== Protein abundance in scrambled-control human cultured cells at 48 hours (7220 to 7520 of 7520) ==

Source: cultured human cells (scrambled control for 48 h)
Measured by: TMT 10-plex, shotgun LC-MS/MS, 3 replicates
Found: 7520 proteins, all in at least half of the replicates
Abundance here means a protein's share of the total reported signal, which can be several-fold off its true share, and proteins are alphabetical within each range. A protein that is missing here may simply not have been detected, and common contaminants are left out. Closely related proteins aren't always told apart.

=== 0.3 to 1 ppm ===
Gene,Accession,Name
ABHD13,Q7L211,Protein ABHD13
ABHD17C,Q6PCB6,Alpha/beta hydrolase domain-containing protein 17C
AEN,Q8WTP8,Apoptosis-enhancing nuclease
AMBRA1,Q9C0C7,Activating molecule in BECN1-regulated autophagy protein 1
APOBEC3F,Q8IUX4,DNA dC->dU-editing enzyme APOBEC-3F
ARHGEF5,Q12774,Rho guanine nucleotide exchange factor 5
ARRDC1,Q8N5I2,Arrestin domain-containing protein 1
ASB13,Q8WXK3,Ankyrin repeat and SOCS box protein 13
ATG16L2,Q8NAA4,Protein Atg16l2
ATG4A,Q8WYN0,Cysteine protease ATG4A
BACC1,Q8IXM2,BPTF-associated chromatin complex component 1
BID,P55957,BH3-interacting domain death agonist
BLOC1S3,Q6QNY0,Biogenesis of lysosome-related organelles complex 1 subunit 3
BPGM,P07738,Bisphosphoglycerate mutase
BRD7,Q9NPI1,Bromodomain-containing protein 7
CAPN15,O75808,Calpain-15
CCDC92,Q53HC0,Coiled-coil domain-containing protein 92
CCNL1,Q9UK58,Cyclin-L1
CCP110,O43303,Centriolar coiled-coil protein of 110 kDa
CD83,Q01151,CD83 antigen
CEP89,Q96ST8,Centrosomal protein of 89 kDa
CMTM7,Q96FZ5,CKLF-like MARVEL transmembrane domain-containing protein 7
CNNM4,Q6P4Q7,Metal transporter CNNM4
CNTRL,Q7Z7A1,Centriolin
COQ10A,Q96MF6,"Coenzyme Q-binding protein COQ10 homolog A, mitochondrial"
CPEB2,Q7Z5Q1,Cytoplasmic polyadenylation element-binding protein 2
CXCR4,P61073,C-X-C chemokine receptor type 4
DDB2,Q92466,DNA damage-binding protein 2
DGKZ,Q13574,Diacylglycerol kinase zeta
DHRS11,Q6UWP2,Dehydrogenase/reductase SDR family member 11
DPH6,Q7L8W6,Diphthine--ammonia ligase
E2F4,Q16254,Transcription factor E2F4
E2F7,Q96AV8,Transcription factor E2F7
EBP,Q15125,"3-beta-hydroxysteroid-Delta(8),Delta(7)-isomerase"
EFNB1,P98172,Ephrin-B1
FAM168A,Q92567,Protein FAM168A
FASTK,Q14296,Fas-activated serine/threonine kinase
FGFR1OP2,Q9NVK5,FGFR1 oncogene partner 2
FMC1,Q96HJ9,Protein FMC1 homolog
GGNBP2,Q9H3C7,Gametogenetin-binding protein 2
HACE1,Q8IYU2,E3 ubiquitin-protein ligase HACE1
HAUS2,Q9NVX0,HAUS augmin-like complex subunit 2
HMOX1,P09601,Heme oxygenase 1
IRAK2,O43187,Interleukin-1 receptor-associated kinase-like 2
JADE1,Q6IE81,Protein Jade-1
JMJD4,Q9H9V9,2-oxoglutarate and iron-dependent oxygenase JMJD4
KBTBD11,O94819,Kelch repeat and BTB domain-containing protein 11
KDM5A,P29375,Lysine-specific demethylase 5A
KLHL25,Q9H0H3,Kelch-like protein 25
KLHL26,Q53HC5,Kelch-like protein 26
KMT5B,Q4FZB7,Histone-lysine N-methyltransferase KMT5B
LRRK1,Q38SD2,Leucine-rich repeat serine/threonine-protein kinase 1
LYRM7,Q5U5X0,Complex III assembly factor LYRM7
MACIR,Q96GV9,Macrophage immunometabolism regulator
MAP3K1,Q13233,Mitogen-activated protein kinase kinase kinase 1
MAP4K2,Q12851,Mitogen-activated protein kinase kinase kinase kinase 2
MARCHF8,Q5T0T0,E3 ubiquitin-protein ligase MARCHF8
MCRIP2,Q9BUT9,MAPK regulated corepressor interacting protein 2
MED10,Q9BTT4,Mediator of RNA polymerase II transcription subunit 10
MORC4,Q8TE76,MORC family CW-type zinc finger protein 4
MRPL51,Q4U2R6,Large ribosomal subunit protein mL51
MSL1,Q68DK7,Male-specific lethal 1 homolog
MYO9A,B2RTY4,Unconventional myosin-IXa
NAAA,Q02083,N-acylethanolamine-hydrolyzing acid amidase
NATD1,Q8N6N6,Protein NATD1
NCF2,P19878,Neutrophil cytosol factor 2
NEK1,Q96PY6,Serine/threonine-protein kinase Nek1
NEU3,Q9UQ49,Sialidase-3
NID1,P14543,Nidogen-1
NPRL3,Q12980,GATOR1 complex protein NPRL3
NUDT6,P53370,Nucleoside diphosphate-linked moiety X motif 6
PCCB,P05166,"Propionyl-CoA carboxylase beta chain, mitochondrial"
PDPK1,O15530,3-phosphoinositide-dependent protein kinase 1
PDZD8,Q8NEN9,PDZ domain-containing protein 8
PHAF1,Q9BSU1,Phagosome assembly factor 1
PKIG,Q9Y2B9,cAMP-dependent protein kinase inhibitor gamma
PLAAT3,P53816,Phospholipase A and acyltransferase 3
PLEKHG3,A1L390,Pleckstrin homology domain-containing family G member 3
POLD4,Q9HCU8,DNA polymerase delta subunit 4
PRKAA2,P54646,5'-AMP-activated protein kinase catalytic subunit alpha-2
PRKCG,P05129,Protein kinase C gamma type
PRMT2,P55345,Protein arginine N-methyltransferase 2
PTRH1,Q86Y79,Peptidyl-tRNA hydrolase
RAD9A,Q99638,Cell cycle checkpoint control protein RAD9A
RASEF,Q8IZ41,Ras and EF-hand domain-containing protein
RETREG3,Q86VR2,Reticulophagy regulator 3
RND3,P61587,Rho-related GTP-binding protein RhoE
RPL22L1,Q6P5R6,Ribosomal protein eL22-like
RSAD1,Q9HA92,"Radical S-adenosyl methionine domain-containing protein 1, mitochondrial"
RUNDC1,Q96C34,RUN domain-containing protein 1
SASH1,O94885,SAM and SH3 domain-containing protein 1
SCNM1,Q9BWG6,Sodium channel modifier 1
SGO2,Q562F6,Shugoshin 2
SLC17A5,Q9NRA2,Sialin
SLX9,Q9NSI2,Ribosome biogenesis protein SLX9 homolog
SNX13,Q9Y5W8,Sorting nexin-13
SNX14,Q9Y5W7,Sorting nexin-14
SNX16,P57768,Sorting nexin-16
SORCS2,Q96PQ0,VPS10 domain-containing receptor SorCS2
SSX2IP,Q9Y2D8,Afadin- and alpha-actinin-binding protein
TAPT1,Q6NXT6,Transmembrane anterior posterior transformation protein 1 homolog
TDRKH,Q9Y2W6,Tudor and KH domain-containing protein
TESK2,Q96S53,Dual specificity testis-specific protein kinase 2
TICAM1,Q8IUC6,TIR domain-containing adapter molecule 1
TMEM127,O75204,Transmembrane protein 127
TMEM185B,Q9H7F4,Transmembrane protein 185B
TMUB2,Q71RG4,Transmembrane and ubiquitin-like domain-containing protein 2
TNRC18,O15417,Trinucleotide repeat-containing gene 18 protein
TRIM13,O60858,E3 ubiquitin-protein ligase TRIM13
TRIM4,Q9C037,E3 ubiquitin-protein ligase TRIM4
TRIT1,Q9H3H1,tRNA dimethylallyltransferase
TTC21B,Q7Z4L5,Tetratricopeptide repeat protein 21B
UBXN8,O00124,UBX domain-containing protein 8
USP46,P62068,Ubiquitin carboxyl-terminal hydrolase 46
VDR,P11473,Vitamin D3 receptor
VRK2,Q86Y07,Serine/threonine-protein kinase VRK2
WBP1L,Q9NX94,WW domain binding protein 1-like
WNT5B,Q9H1J7,Protein Wnt-5b
XRCC3,O43542,DNA repair protein XRCC3
ZBTB40,Q9NUA8,Zinc finger and BTB domain-containing protein 40
ZFAND2B,Q8WV99,AN1-type zinc finger protein 2B
ZFP36,P26651,mRNA decay activator protein ZFP36
ZNF131,P52739,Zinc finger protein 131
ZNF267,Q14586,Zinc finger protein 267
ZNF692,Q9BU19,Zinc finger protein 692
ZNF827,Q17R98,Zinc finger protein 827
ZSCAN18,Q8TBC5,Zinc finger and SCAN domain-containing protein 18

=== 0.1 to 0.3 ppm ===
Gene name,Accession,Protein name
ALDH1L1,O75891,Cytosolic 10-formyltetrahydrofolate dehydrogenase
ALMS1,Q8TCU4,Centrosome-associated protein ALMS1
ALS2,Q96Q42,Alsin
ANKRD16,Q6P6B7,Ankyrin repeat domain-containing protein 16
AP5S1,Q9NUS5,AP-5 complex subunit sigma-1
ARHGEF16,Q5VV41,Rho guanine nucleotide exchange factor 16
ARID1B,Q8NFD5,AT-rich interactive domain-containing protein 1B
ARL10,Q8N8L6,ADP-ribosylation factor-like protein 10
ASAP3,Q8TDY4,"Arf-GAP with SH3 domain, ANK repeat and PH domain-containing protein 3"
ATG4B,Q9Y4P1,Cysteine protease ATG4B
ATXN1,P54253,Ataxin-1
ATXN1L,P0C7T5,Ataxin-1-like
BAMBI,Q13145,BMP and activin membrane-bound inhibitor homolog
BBS1,Q8NFJ9,BBSome complex member BBS1
BEND3,Q5T5X7,BEN domain-containing protein 3
BICC1,Q9H694,Protein bicaudal C homolog 1
BMAL1,O00327,Basic helix-loop-helix ARNT-like protein 1
BRWD1,Q9NSI6,Bromodomain and WD repeat-containing protein 1
C2CD2,Q9Y426,C2 domain-containing protein 2
C9orf85,Q96MD7,Uncharacterized protein C9orf85
CCDC106,Q9BWC9,Coiled-coil domain-containing protein 106
CCDC117,Q8IWD4,Coiled-coil domain-containing protein 117
CCDC14,Q49A88,Coiled-coil domain-containing protein 14
CCDC18,Q5T9S5,Coiled-coil domain-containing protein 18
CCND2,P30279,G1/S-specific cyclin-D2
CD22,P20273,B-cell receptor CD22
CDKN2D,P55273,Cyclin-dependent kinase 4 inhibitor D
CEP295,Q9C0D2,Centrosomal protein of 295 kDa
CEP95,Q96GE4,Centrosomal protein of 95 kDa
CFAP410,O43822,Cilia- and flagella-associated protein 410
CFAP97,Q9P2B7,Cilia- and flagella-associated protein 97
CNEP1R1,Q8N9A8,Nuclear envelope phosphatase-regulatory subunit 1
COA8,Q96IL0,Cytochrome c oxidase assembly factor 8
COPRS,Q9NQ92,Coordinator of PRMT5 and differentiation stimulator
CYP2S1,Q96SQ9,Cytochrome P450 2S1
CYP2U1,Q7Z449,Cytochrome P450 2U1
DEDD,O75618,Death effector domain-containing protein
DENND11,A4D1U4,DENN domain-containing protein 11
DGKQ,P52824,Diacylglycerol kinase theta
DHRSX,Q8N5I4,Polyprenol dehydrogenase
DIPK1A,Q5T7M9,Divergent protein kinase domain 1A
DISP2,A7MBM2,Protein dispatched homolog 2
DOCK2,Q92608,Dedicator of cytokinesis protein 2
DPY19L3,Q6ZPD9,Protein C-mannosyl-transferase DPY19L3
DSC2,Q02487,Desmocollin-2
DYNC2I2,Q96EX3,Cytoplasmic dynein 2 intermediate chain 2
EPB41L4B,Q9H329,Band 4.1-like protein 4B
FAM151B,Q6UXP7,Protein FAM151B
FAM193B,Q96PV7,Protein FAM193B
FANCD2,Q9BXW9,Fanconi anemia group D2 protein
FARS2,O95363,"Phenylalanine--tRNA ligase, mitochondrial"
FEZ2,Q9UHY8,Fasciculation and elongation protein zeta-2
FHIT,P49789,Bis(5'-adenosyl)-triphosphatase
FIGNL1,Q6PIW4,Fidgetin-like protein 1
FLVCR1,Q9Y5Y0,Choline/ethanolamine transporter FLVCR1
FRS2,Q8WU20,Fibroblast growth factor receptor substrate 2
GANC,Q8TET4,Neutral alpha-glucosidase C
GAREM1,Q9H706,GRB2-associated and regulator of MAPK protein 1
GATD1,Q8NB37,Glutamine amidotransferase-like class 1 domain-containing protein 1
GDPD5,Q8WTR4,Glycerophosphodiester phosphodiesterase domain-containing protein 5
GLCCI1,Q86VQ1,Glucocorticoid-induced transcript 1 protein
GORASP1,Q9BQQ3,Golgi reassembly-stacking protein 1
GSE1,Q14687,Genetic suppressor element 1
GTPBP2,Q9BX10,GTP-binding protein 2
HDDC3,Q8N4P3,"Guanosine-3',5'-bis(diphosphate) 3'-pyrophosphohydrolase MESH1"
IFIH1,Q9BYX4,Interferon-induced helicase C domain-containing protein 1
IFT172,Q9UG01,Intraflagellar transport protein 172 homolog
IFT52,Q9Y366,Intraflagellar transport protein 52 homolog
INTS9,Q9NV88,Integrator complex subunit 9
ISOC2,Q96AB3,Isochorismatase domain-containing protein 2
KANSL1,Q7Z3B3,KAT8 regulatory NSL complex subunit 1
KDM6A,O15550,Lysine-specific demethylase 6A
KIAA1549,Q9HCM3,UPF0606 protein KIAA1549
KLF10,Q13118,Krueppel-like factor 10
KLHL12,Q53G59,Kelch-like protein 12
LGR4,Q9BXB1,Leucine-rich repeat-containing G-protein coupled receptor 4
LRRC45,Q96CN5,Leucine-rich repeat-containing protein 45
LTO1,Q8WV07,Protein LTO1 homolog
LYST,Q99698,Lysosomal-trafficking regulator
MAN2C1,Q9NTJ4,Alpha-mannosidase 2C1
MDK,P21741,Midkine
MEAF6,Q9HAF1,Chromatin modification-related protein MEAF6
MED11,Q9P086,Mediator of RNA polymerase II transcription subunit 11
MED13,Q9UHV7,Mediator of RNA polymerase II transcription subunit 13
MFSD4B,Q5TF39,Sodium-dependent glucose transporter 1
MICALL2,Q8IY33,MICAL-like protein 2
MIER2,Q8N344,Mesoderm induction early response protein 2
MIS12,Q9H081,Protein MIS12 homolog
MKNK2,Q9HBH9,MAP kinase-interacting serine/threonine-protein kinase 2
MMS22L,Q6ZRQ5,Protein MMS22-like
MZT2B,Q6NZ67,Mitotic-spindle organizing protein 2B
NAB1,Q13506,NGFI-A-binding protein 1
NADK,O95544,NAD kinase
NKIRAS2,Q9NYR9,NF-kappa-B inhibitor-interacting Ras-like protein 2
NPHP4,O75161,Nephrocystin-4
NR2C1,P13056,Nuclear receptor subfamily 2 group C member 1
NRROS,Q86YC3,Transforming growth factor beta activator LRRC33
NSD1,Q96L73,"Histone-lysine N-methyltransferase, H3 lysine-36 specific"
NTAQ1,Q96HA8,Protein N-terminal glutamine amidohydrolase
NTN4,Q9HB63,Netrin-4
NUDT16L1,Q9BRJ7,Tudor-interacting repair regulator protein
ORAI3,Q9BRQ5,Protein orai-3
PAK6,Q9NQU5,Serine/threonine-protein kinase PAK 6
PATJ,Q8NI35,InaD-like protein
PDCL,Q13371,Phosducin-like protein
PHF12,Q96QT6,PHD finger protein 12
PIAS4,Q8N2W9,E3 SUMO-protein ligase PIAS4
PIGG,Q5H8A4,"GPI ethanolamine phosphate transferase 2, catalytic subunit"
PITPNM2,Q9BZ72,Membrane-associated phosphatidylinositol transfer protein 2
PLSCR4,Q9NRQ2,Phospholipid scramblase 4
PMS2,P54278,Mismatch repair endonuclease PMS2
PRKAB2,O43741,5'-AMP-activated protein kinase subunit beta-2
PROS1,P07225,Vitamin K-dependent protein S
PTPRB,P23467,Receptor-type tyrosine-protein phosphatase beta
PTPRG,P23470,Receptor-type tyrosine-protein phosphatase gamma
PWWP3A,Q2TAK8,PWWP domain-containing DNA repair factor 3A
R3HDM2,Q9Y2K5,R3H domain-containing protein 2
RASSF8,Q8NHQ8,Ras association domain-containing protein 8
RCAN3,Q9UKA8,Calcipressin-3
RGS12,O14924,Regulator of G-protein signaling 12
RILP,Q96NA2,Rab-interacting lysosomal protein
RNF138,Q8WVD3,E3 ubiquitin-protein ligase RNF138
RNF168,Q8IYW5,E3 ubiquitin-protein ligase RNF168
RNF170,Q96K19,E3 ubiquitin-protein ligase RNF170
RNF6,Q9Y252,E3 ubiquitin-protein ligase RNF6
SCAP,Q12770,Sterol regulatory element-binding protein cleavage-activating protein
SGF29,Q96ES7,SAGA-associated factor 29
SLC2A6,Q9UGQ3,"Solute carrier family 2, facilitated glucose transporter member 6"
SLC43A2,Q8N370,Large neutral amino acids transporter small subunit 4
SMG5,Q9UPR3,Nonsense-mediated mRNA decay factor SMG5
SMPD2,O60906,Sphingomyelin phosphodiesterase 2
SPOP,O43791,Speckle-type POZ protein
SSH1,Q8WYL5,Protein phosphatase Slingshot homolog 1
ST7L,Q8TDW4,Suppressor of tumorigenicity 7 protein-like
STXBP5,Q5T5C0,Syntaxin-binding protein 5
TADA2A,O75478,Transcriptional adapter 2-alpha
TCEANC2,Q96MN5,Transcription elongation factor A N-terminal and central domain-containing protein 2
TEC,P42680,Tyrosine-protein kinase Tec
TMEM168,Q9H0V1,Transmembrane protein 168
TMEM171,Q8WVE6,Transmembrane protein 171
TMEM185A,Q8NFB2,Transmembrane protein 185A
TMEM223,A0PJW6,Transmembrane protein 223
TMEM50B,P56557,Transmembrane protein 50B
TMEM68,Q96MH6,DGAT1/2-independent enzyme synthesizing storage lipids
TRANK1,O15050,TPR and ankyrin repeat-containing protein 1
TRMT12,Q53H54,tRNA wybutosine-synthesizing protein 2 homolog
TRMT44,Q8IYL2,Probable tRNA (uracil-O(2)-)-methyltransferase
TRPC4AP,Q8TEL6,Short transient receptor potential channel 4-associated protein
TRPS1,Q9UHF7,Zinc finger transcription factor Trps1
TUBD1,Q9UJT1,Tubulin delta chain
TULP3,O75386,Tubby-related protein 3
TYW1,Q9NV66,S-adenosyl-L-methionine-dependent tRNA 4-demethylwyosine synthase TYW1
UBE3B,Q7Z3V4,Ubiquitin-protein ligase E3B
USP42,Q9H9J4,Ubiquitin carboxyl-terminal hydrolase 42
VPS37C,A5D8V6,Vacuolar protein sorting-associated protein 37C
VRK3,Q8IV63,Serine/threonine-protein kinase VRK3
VWA8,A3KMH1,von Willebrand factor A domain-containing protein 8
ZBTB10,Q96DT7,Zinc finger and BTB domain-containing protein 10
ZC3H10,Q96K80,Zinc finger CCCH domain-containing protein 10
ZNF524,Q96C55,Zinc finger protein 524
ZNF532,Q9HCE3,Zinc finger protein 532

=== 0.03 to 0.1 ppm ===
Gene,Protein id,Description
CLMP,Q9H6B4,CXADR-like membrane protein
CRTC1,Q6UUV9,CREB-regulated transcription coactivator 1
FBXL15,Q9H469,F-box/LRR-repeat protein 15
NPAS2,Q99743,Neuronal PAS domain-containing protein 2
POLR3K,Q9Y2Y1,DNA-directed RNA polymerase III subunit RPC10
PPP1R9A,Q9ULJ8,Neurabin-1
PRR14L,Q5THK1,Protein PRR14L
RNF115,Q9Y4L5,E3 ubiquitin-protein ligase RNF115
RNFT2,Q96EX2,E3 ubiquitin-protein ligase RNFT2
SESN2,P58004,Sestrin-2
SZT2,Q5T011,KICSTOR complex protein SZT2
TMC6,Q7Z403,Transmembrane channel-like protein 6
TRAK1,Q9UPV9,Trafficking kinesin-binding protein 1